**2,8-Quinolinediol sulfate**

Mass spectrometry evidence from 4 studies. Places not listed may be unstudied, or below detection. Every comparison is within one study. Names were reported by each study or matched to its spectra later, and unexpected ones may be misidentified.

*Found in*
- urine (Homo sapiens)  1 study
- blood plasma (Mus musculus)  1 study
- blood plasma (Mus musculus with Plasmodium chabaudi)  1 study
- cecum (Mus musculus with Escherichia coli)  1 study
- blood serum (Mus musculus)  1 study

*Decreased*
- serum of adult male C57BL/6J mice; offspring high-fat diet vs control diet, mothers on control diet: 3.7x (n=7)